## Candida albicans orf19.7263 Putative Xaa-Pro dipeptidase [A0A1D8PFY5]

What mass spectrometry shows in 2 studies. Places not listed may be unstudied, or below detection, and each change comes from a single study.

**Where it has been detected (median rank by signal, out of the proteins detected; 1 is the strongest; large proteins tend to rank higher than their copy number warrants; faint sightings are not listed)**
  cultured cells | #540 of 3300 (1 study)
  bone marrow-derived macrophages (Mus musculus with Candida albicans) | #3300 of 9300 (1 study)

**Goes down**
  Lee medium vs YNB minimal medium, in Candida albicans SC5314 cells: 1.8-fold (n=4)
  Spider medium vs YNB minimal medium, in Candida albicans SC5314 cells: 2-fold (n=4)